**Protein abundance in wild-type Candida albicans SC5314 cells grown in YPD at 37 °C [1-273 of 3550]**

Cells of the Candida albicans reference strain SC5314 were grown for four hours at 37 °C in YPD, a rich medium of yeast extract, peptone and glucose. Total protein was digested and measured by label-free mass spectrometry. In the source study this unenriched proteome was the wild-type reference for a phosphoproteome comparison with strains lacking the SR-like protein kinases Sky1 or Sky2.

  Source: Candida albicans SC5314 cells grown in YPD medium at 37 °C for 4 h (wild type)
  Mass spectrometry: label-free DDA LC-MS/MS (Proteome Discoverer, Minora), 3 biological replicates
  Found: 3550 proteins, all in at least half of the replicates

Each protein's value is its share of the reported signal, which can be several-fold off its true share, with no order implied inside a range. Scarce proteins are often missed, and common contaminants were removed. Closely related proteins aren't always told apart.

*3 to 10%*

| gene | protein id | protein name |
| --- | --- | --- |
| ADH1 | A0A1D8PP43 | alcohol dehydrogenase |
| CDC19 | P46614 | Pyruvate kinase |
| ENO1 | P30575 | Enolase 1 |
| TDH1 | Q5ADM7 | Glyceraldehyde-3-phosphate dehydrogenase |

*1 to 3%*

| gene | accession | protein name |
| --- | --- | --- |
| FBA1 | Q9URB4 | Fructose-bisphosphate aldolase |
| GPM1 | P82612 | Phosphoglycerate mutase |
| MET6 | P82610 | 5-methyltetrahydropteroyltriglutamate--homocysteine methyltransferase |
| PDC11 | P83779 | Pyruvate decarboxylase |
| TEF2 | Q59QD6 | Elongation factor 1-alpha 2 |
| UBI3 | Q5A109 | Ubiquitin-ribosomal protein eS31 fusion protein |

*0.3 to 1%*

| symbol | accession | description |
| --- | --- | --- |
| ALD99 | A0A1D8PGT5 | Aldehyde dehydrogenase (NAD(P)(+)) |
| ASC1 | P83774 | Small ribosomal subunit protein RACK1 |
| ATP1 | A0A1D8PDC4 | ATP synthase subunit alpha |
| ATP2 | A0A1D8PKZ9 | ATP synthase subunit beta |
| CaJ7_0118 | A0A1D8PQS0 | 60S acidic ribosomal protein P0 |
| CEF3 | P25997 | Elongation factor 3 |
| DOR14 | A0A1D8PFS4 | 6-phosphogluconate dehydrogenase, decarboxylating |
| ECM33 | A0A1D8PCY4 | Ecm33p |
| EFT2 | Q5A0M4 | Elongation factor 2 |
| ERG10 | A0A1D8PH52 | Acetyl-CoA acetyltransferase |
| FAS1 | Q5A4W7 | Fatty acid synthase subunit beta |
| HSP60 | O74261 | Heat shock protein 60, mitochondrial |
| HSP70 | P41797 | Heat shock protein HSP70 |
| HSP90 | P46598 | Heat shock protein 90 homolog |
| LPD1 | Q59RQ6 | Dihydrolipoyl dehydrogenase |
| MET15 | Q59US5 | Bifunctional cysteine synthase/O-acetylhomoserine aminocarboxypropyltransferase |
| PFK1 | Q5AK53 | ATP-dependent 6-phosphofructokinase |
| PGI1 | P83780 | Glucose-6-phosphate isomerase |
| PGK1 | P46273 | Phosphoglycerate kinase |
| PMA1 | A0A1D8PJ01 | Plasma membrane ATPase |
| POR1 | P83781 | Mitochondrial outer membrane protein porin |
| RPL10A | Q9UVJ4 | Large ribosomal subunit protein uL1 |
| RPL15A | Q5A6R1 | Large ribosomal subunit protein eL15 |
| RPL19A | A0A1D8PK40 | Large ribosomal subunit protein eL19 |
| RPL23A | A0A1D8PPT5 | Large ribosomal subunit protein uL14 |
| RPL28 | A0A1D8PSC5 | Large ribosomal subunit protein uL15 |
| RPL3 | Q59LS1 | Large ribosomal subunit protein uL3 |
| RPL31B | A0A1D8PHF5 | Large ribosomal subunit protein eL31 |
| RPL7A | A0A1D8PDL6 | Large ribosomal subunit protein uL30 |
| RPL8B | Q5ANA1 | Large ribosomal subunit protein eL8B |
| RPL9B | Q5AEN2 | Large ribosomal subunit protein uL6 |
| RPS0 | O42817 | Small ribosomal subunit protein uS2 |
| RPS1 | P40910 | Small ribosomal subunit protein eS1 |
| RPS17B | A0A1D8PEY9 | Small ribosomal subunit protein eS17 |
| RPS18 | A0A1D8PQQ5 | Small ribosomal subunit protein uS13 |
| RPS3 | A0A1D8PSV5 | Small ribosomal subunit protein uS3 |
| RPS41 | Q5A5Q8 | 40S ribosomal protein S4 |
| RPS7A | Q5AJ93 | Small ribosomal subunit protein eS7 |
| SAH1 | P83783 | Adenosylhomocysteinase |
| SAM2 | A0A1D8PF68 | S-adenosylmethionine synthase |
| SSB1 | Q5A397 | Hsp70 family ATPase |
| SSC1 | P83784 | Heat shock protein SSC1, mitochondrial |
| TAL1 | Q5A017 | Transaldolase |
| TIF1 | P87206 | ATP-dependent RNA helicase eIF4A |
| TKT1 | Q5A750 | Transketolase |
| TSA1B | P0CU34 | Peroxiredoxin TSA1-B |
| YNK1 | Q5AG68 | Nucleoside diphosphate kinase |

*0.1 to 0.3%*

| gene | protein id | name |
| --- | --- | --- |
| AAT1 | A0A1D8PHC9 | Aspartate transaminase |
| ACC1 | A0A1D8PRR7 | Biotin carboxylase |
| ACH1 | P83773 | Acetyl-CoA hydrolase |
| ACO1 | P82611 | Aconitate hydratase, mitochondrial |
| ACT1 | A0A1D8PFR4 | Actin |
| AIM21 | Q5AP87 | Altered inheritance of mitochondria protein 21 |
| ANB1 | O94083 | Eukaryotic translation initiation factor 5A |
| APE2 | Q59KZ1 | Aminopeptidase 2 |
| ARO4 | P79023 | Phospho-2-dehydro-3-deoxyheptonate aldolase, tyrosine-inhibited |
| BMH1 | O42766 | 14-3-3 protein homolog |
| CaO19.2335 | Q59WG6 | Aspartyl aminopeptidase |
| CaO19.4609 | A0A1D8PLD7 | DLH domain-containing protein |
| CaO19.5949 | A0A1D8PK65 | Fatty acid synthase subunit alpha |
| CaO19.6387 | A0A1D8PTP9 | Chaperone ATPase |
| CAR2 | A0A1D8PL14 | Ornithine aminotransferase |
| CAT1 | O13289 | Peroxisomal catalase |
| CDC48 | Q59WG3 | AAA family ATPase |
| CHC1 | A0A1D8PPS9 | Clathrin heavy chain |
| CIT1 | A0A1D8PSH3 | Citrate synthase |
| CYB5 | A0A1D8PQP7 | Cyb5p |
| CYC1 | P53698 | Cytochrome c |
| CYS3 | Q5A362 | Cystathionine gamma-lyase |
| DAK2 | A0A1D8PEI2 | Dihydroxyacetone kinase |
| DUG1 | Q5AKA5 | Cys-Gly metallodipeptidase DUG1 |
| EGD2 | Q5ANP2 | Nascent polypeptide-associated complex subunit alpha |
| GAD1 | A0A1D8PF79 | Glutamate decarboxylase |
| GLR1 | Q59NQ5 | Glutathione reductase |
| GRE3 | A0A1D8PNK3 | D-xylose reductase |
| HEM13 | Q59MR4 | Coproporphyrinogen oxidase |
| HHF2 | Q59VN4 | Histone H4 |
| HIS1 | P46586 | ATP phosphoribosyltransferase |
| HIS3 | Q59LL5 | Imidazoleglycerol-phosphate dehydratase |
| HOM2 | Q5ALM0 | Aspartate-semialdehyde dehydrogenase |
| HTA1 | Q59SU5 | Histone H2A.1 |
| HTB1 | P48989 | Histone H2B.1 |
| HXK2 | P83776 | Hexokinase-2 |
| IDH2 | A0A1D8PGS5 | Isocitrate dehydrogenase |
| IDI1 | A0A1D8PLI2 | Isopentenyl-diphosphate delta-isomerase |
| ILV3 | Q5AJY2 | Dihydroxy-acid dehydratase |
| ILV5 | A0A1D8PPG7 | Ketol-acid reductoisomerase, mitochondrial |
| IMH3 | Q59Q46 | Inosine-5'-monophosphate dehydrogenase |
| IPP1 | P83777 | Inorganic pyrophosphatase |
| KAP123 | A0A1D8PDL7 | Uncharacterized protein |
| KAR2 | A0A1D8PG96 | Endoplasmic reticulum chaperone BiP |
| KER1 | Q5ADT0 | Slk19p |
| LSC1 | Q5A8X6 | Succinate--CoA ligase |
| MPG1 | O93827 | Mannose-1-phosphate guanyltransferase |
| MSI3 | Q96VB9 | Heat shock protein homolog SSE1 |
| NIP1 | Q5AML1 | Eukaryotic translation initiation factor 3 subunit C |
| NOP58 | Q59S06 | Nucleolar protein 58 |
| orf19.4149.1 | A0A1D8PN83 | Small ribosomal subunit protein uS17 |
| PAB1 | Q5AI15 | Polyadenylate-binding protein, cytoplasmic and nuclear |
| PDA1 | Q5A0Z9 | Pyruvate dehydrogenase E1 component subunit alpha |
| PET9 | Q5A516 | ADP/ATP translocase |
| PFK2 | Q5AGZ8 | ATP-dependent 6-phosphofructokinase |
| PGM2 | A0A1D8PSA9 | Phosphoglucomutase |
| PMM1 | P31353 | Phosphomannomutase |
| QCR2 | P83782 | Cytochrome b-c1 complex subunit 2, mitochondrial |
| RPL10 | Q5AIB8 | Large ribosomal subunit protein uL16 |
| RPL12 | Q5AJF7 | Large ribosomal subunit protein uL11 |
| RPL13 | O59931 | Large ribosomal subunit protein eL13 |
| RPL14 | A0A1D8PFL9 | Large ribosomal subunit protein eL14 |
| RPL17B | Q59TE0 | Large ribosomal subunit protein uL22 |
| RPL18 | A0A1D8PK43 | Large ribosomal subunit protein eL18 |
| RPL2 | A0A1D8PF08 | Large ribosomal subunit protein uL2 |
| RPL20B | A0A1D8PLC9 | Large ribosomal subunit protein eL20 |
| RPL21A | A0A1D8PGY0 | Large ribosomal subunit protein eL21 |
| RPL24A | Q5A6A1 | Large ribosomal subunit protein eL24 |
| RPL25 | A0A1D8PPS1 | Large ribosomal subunit protein uL23 |
| RPL27A | A0A1D8PFG4 | Large ribosomal subunit protein eL27 |
| RPL30 | A0A1D8PM75 | Large ribosomal subunit protein eL30 |
| RPL32 | A0A1D8PPN6 | Large ribosomal subunit protein eL32 |
| RPL35 | A0A1D8PK30 | Large ribosomal subunit protein uL29 |
| RPL43A | A0A1D8PP14 | Large ribosomal subunit protein eL43 |
| RPL4B | A0A1D8PFV1 | Large ribosomal subunit protein uL4 |
| RPL5 | Q5AGZ7 | Large ribosomal subunit protein uL18 |
| RPL6 | A0A1D8PCX8 | Large ribosomal subunit protein eL6 |
| RPP1A | Q9HFQ7 | Large ribosomal subunit protein P1A |
| RPS10 | A0A1D8PI15 | Small ribosomal subunit protein eS10 |
| RPS12 | Q5ADQ6 | Small ribosomal subunit protein eS12 |
| RPS13 | A0A1D8PPE0 | Small ribosomal subunit protein uS15 |
| RPS14B | A0A1D8PDT3 | Small ribosomal subunit protein uS11 |
| RPS16A | A0A1D8PCW6 | Small ribosomal subunit protein uS9 |
| RPS19A | A0A1D8PK61 | Small ribosomal subunit protein eS19 |
| RPS21 | Q5A900 | Small ribosomal subunit protein uS5 |
| RPS21B | A0A1D8PCG7 | Small ribosomal subunit protein eS21 |
| RPS23A | A0A1D8PDU3 | Small ribosomal subunit protein uS12 |
| RPS24 | Q5A7K0 | Small ribosomal subunit protein eS24 |
| RPS25B | A0A1D8PNQ6 | Small ribosomal subunit protein eS25 |
| RPS5 | Q5AG43 | Small ribosomal subunit protein uS7 |
| RPS8A | Q59T44 | Small ribosomal subunit protein eS8 |
| RPS9B | A0A1D8PGY8 | Small ribosomal subunit protein uS4 |
| RTN1 | A0A1D8PM53 | Reticulon-like protein |
| SAD1 | A0A1D8PS45 |  |
| SER3 | Q5A3K7 | Phosphoglycerate dehydrogenase |
| SFH5 | Q5AP66 | Phosphatidylinositol transfer protein SFH5 |
| SHM1 | A0A1D8PRB3 | Serine hydroxymethyltransferase |
| SHM2 | O13426 | Serine hydroxymethyltransferase, cytosolic |
| SLB1 | A0A1D8PDD1 | Lipid-binding protein |
| SLB2 | Q59KV8 | Lipid-binding protein |
| SSA2 | P46587 | Heat shock protein SSA2 |
| STI1 | A0A1D8PN90 | Hsp90 cochaperone |
| STM1 | A0A1D8PK71 | Ribosome-associated protein STM1 |
| TMA19 | Q5A860 | Translationally-controlled tumor protein homolog |
| TPI1 | Q9P940 | Triosephosphate isomerase |
| TRX1 | A0A1D8PU69 | Thioredoxin |
| TUP1 | P0CY34 | Transcriptional repressor TUP1 |
| URA2 | A0A1D8PTD1 | Aspartate carbamoyltransferase |

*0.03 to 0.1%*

| symbol | accession | name |
| --- | --- | --- |
| AAT22 | A0A1D8PL85 | Aspartate aminotransferase |
| ACS2 | Q8NJN3 | Acetyl-coenzyme A synthetase 2 |
| ADE13 | A0A1D8PT56 | Adenylosuccinate lyase |
| ADE17 | Q5A6R2 | 5-aminoimidazole-4-carboxamide ribonucleotide formyltransferase |
| ADE2 | Q92210 | Phosphoribosylaminoimidazole carboxylase |
| ADE3 | Q59SM8 | Formyltetrahydrofolate synthetase |
| ADE5 | A0A1D8PE67 | AIR synthase |
| ADK1 | Q5A4Q1 | Adenylate kinase |
| AKL1 | Q5A5P2 | Serine/threonine protein kinase |
| ALA1 | Q5A8K2 | Alanine--tRNA ligase |
| ARF2 | Q5AND9 | Arf family GTPase |
| ASN1 | A0A1D8PIB2 | Asparagine synthase (glutamine-hydrolyzing) |
| CaJ7_0018 | A0A1D8PQH5 | Superoxide dismutase |
| CaJ7_0053 | A0A1D8PQK5 | 3-isopropylmalate dehydrogenase |
| CaJ7_0076 | A0A1D8PQL8 | Glutamyl-tRNA synthetase |
| CaJ7_0419 | Q59R20 | Prolyl-tRNA synthetase |
| CaJ7_0421 | Q59R18 | Asparaginyl-tRNA synthetase |
| CAM1 | A0A1D8PNN8 |  |
| CaO19.10389 | Q5A1E8 | Succinate dehydrogenase [ubiquinone] flavoprotein subunit, mitochondrial |
| CaO19.11626 | Q59NQ2 | Glutathione-disulfide reductase |
| CaO19.14171 | Q59T35 | Fumarate reductase |
| CaO19.2296 | A0A1D8PF42 | Uncharacterized protein |
| CaO19.2562 | A0A1D8PS12 | Leucyl-tRNA synthetase |
| CaO19.3223 | A0A1D8PRY3 | ATP synthase subunit gamma |
| CaO19.5591 | A0A1D8PQ26 | Adenosine kinase |
| CaO19.5773 | A0A1D8PQB4 | Dipeptidyl peptidase 3 |
| CaO19.754 | A0A1D8PDE8 | Obg-like ATPase 1 |
| CCP1 | Q5AEN1 | Cytochrome c peroxidase, mitochondrial |
| CCT7 | Q59YH4 | T-complex protein 1 subunit eta |
| COF1 | A0A1D8PMW6 | Actin-depolymerizing factor 1 |
| COR1 | A0A1D8PP59 | Cytochrome b-c1 complex reductase subunit, mitochondrial |
| CSH1 | Q59QH2 | Csh1p |
| CSP37 | Q5A9D4 | Csp37p |
| CTR1 | Q59NP1 | Copper transport protein CTR1 |
| CYS4 | Q59T95 | Cystathionine beta-synthase |
| DBP5 | Q5AJD0 | ATP-dependent RNA helicase DBP5 |
| DPS1 | Q59UF7 | Aspartyl-tRNA synthetase |
| ECM17 | A0A1D8PHL8 | Sulfite reductase (NADPH) subunit beta |
| ECM4 | A0A1D8PS56 | Omega-class glutathione transferase |
| EFB1 | A0A1D8PM35 | Translation elongation factor 1 subunit beta |
| GCD11 | Q5AGF6 | Protein-synthesizing GTPase |
| GCV3 | Q5AKX1 | Glycine cleavage system H protein |
| GLK1 | Q59TZ8 | Phosphotransferase |
| GLO1 | Q5ABB2 | Lactoylglutathione lyase |
| GLX3 | Q5AF03 | Glyoxalase 3 |
| GPH1 | A0A1D8PQQ3 | Alpha-1,4 glucan phosphorylase |
| HEM12 | Q5A5N0 | Uroporphyrinogen decarboxylase |
| HSP12 | A0A1D8PNC7 | Hsp12p |
| HTS1 | Q5AJX0 | Histidine--tRNA ligase |
| IDH1 | A0A1D8PEM5 | Isocitrate dehydrogenase |
| ILS1 | Q59RI1 | Isoleucyl-tRNA synthetase |
| KRS1 | Q5ADU2 | Lysine--tRNA ligase |
| LAT1 | Q5AGX8 | Acetyltransferase component of pyruvate dehydrogenase complex |
| LSC2 | A0A1D8PTB5 | Succinate--CoA ligase |
| MDH1 | Q5AMP4 | Malate dehydrogenase |
| MES1 | A0A1D8PP21 | Methionyl-tRNA synthetase |
| MIC60 | Q5A044 | MICOS complex subunit MIC60 |
| MIR1 | Q5AP79 | Mitochondrial thiamine pyrophosphate carrier 1 |
| MMD1 | A0A1D8PDX5 | Isoleucine biosynthesis protein |
| NAP1 | Q5AAI8 | Nucleosome assembly protein 1 |
| NSP1 | A0A1D8PGV7 | FG-nucleoporin |
| NUP1 | A0A1D8PQ58 | FG-nucleoporin |
| PDI1 | A0A1D8PR99 | Protein disulfide-isomerase |
| PGA63 | Q5AAU3 | Protein transport protein SEC31 |
| POL30 | Q5AMN0 | Proliferating cell nuclear antigen |
| POX104 | Q5AJD9 | Acyl-coenzyme A oxidase |
| PRE2 | Q59Z65 | Proteasome endopeptidase complex |
| PRE5 | A0A1D8PRH6 | Proteasome core particle subunit alpha 6 |
| PRE6 | A0A1D8PSS4 | Proteasome core particle subunit alpha 4 |
| PRE7 | A0A1D8PLK1 | Proteasome core particle subunit beta 6 |
| PRE9 | Q5AEB8 | Proteasome core particle subunit alpha 3 |
| PRT1 | Q5AGV4 | Eukaryotic translation initiation factor 3 subunit B |
| PRX1 | Q5A5A0 | Thioredoxin peroxidase |
| PST3 | A0A1D8PT02 | NAD(P)H quinone oxidoreductase PST3 |
| RBP1 | P28870 | FK506-binding protein 1 |
| RCT1 | A0A1D8PKD1 | Rct1p |
| RDI1 | Q5AND4 | Rho GDP-dissociation inhibitor |
| RIM1 | Q5AA01 | Single-stranded DNA-binding protein |
| RPB140 | Q5A8Y5 | DNA-directed RNA polymerase subunit beta |
| RPL11 | A0A1D8PHW1 | Large ribosomal subunit protein uL5 |
| RPL16A | Q5AB87 | Large ribosomal subunit protein uL13 |
| RPL26B | A0A1D8PCQ5 | Large ribosomal subunit protein uL24 |
| RPL38 | A0A1D8PG16 | Large ribosomal subunit protein eL38 |
| RPN2 | Q5A3L0 | 26S proteasome regulatory subunit RPN2 |
| RPP1B | A0A1D8PRG5 | Ribosomal protein P1B |
| RPP2A | A0A1D8PTS0 | Ribosomal protein P2A |
| RPP2B | Q5ANH5 | Ribosomal protein P2B |
| RPS20 | Q5A389 | Small ribosomal subunit protein uS10 |
| RPS22A | Q96W54 | Small ribosomal subunit protein uS8A |
| RPT1 | Q5A2A0 | Proteasome regulatory particle base subunit |
| SBP1 | Q5ANP6 | Sbp1p |
| SCL1 | A0A1D8PJ20 | Proteasome core particle subunit alpha 1 |
| SCP160 | A0A1D8PF90 | Uncharacterized protein |
| SIK1 | A0A1D8PU46 | snoRNP complex protein |
| SNZ99 | Q5AIA6 | Pyridoxal 5'-phosphate synthase (glutamine hydrolyzing) |
| SOD2 | Q5A8Z4 | Superoxide dismutase |
| SPE3 | Q59Z50 | Spermidine synthase |
| SSZ1 | Q5A678 | Ssz1p |
| SUB2 | A0A1D8PKZ3 | RNA helicase |
| SUP45 | Q59ZH8 | Translation termination factor eRF1 |
| TEF4 | A0A1D8PKC3 | Translation elongation factor EF1B gamma |
| TPM2 | A0A1D8PTR7 | Tropomyosin |
| TUF1 | Q5ABC3 | Elongation factor Tu |
| UBA1 | A0A1D8PKJ3 | E1 ubiquitin-activating protein |
| UTP13 | A0A1D8PNG5 | Utp13p |
| VAS1 | A0A1D8PHR0 | Valyl-tRNA synthetase |
| XYL2 | A0A1D8PUB4 | L-iditol 2-dehydrogenase |
| YDJ1 | A0A1D8PSQ3 | Type I HSP40 co-chaperone |

Glycolytic and fermentative enzymes lead the list, including glyceraldehyde-3-phosphate dehydrogenase (TDH1), pyruvate kinase (CDC19), enolase (ENO1), alcohol dehydrogenase (ADH1) and pyruvate decarboxylase (PDC11), as expected for yeast fermenting glucose. Translation elongation factors, many ribosomal proteins and the Hsp70 and Hsp90 chaperones make up much of the rest of the top, and the plasma membrane proton pump PMA1 and the cell wall protein ECM33 also rank highly.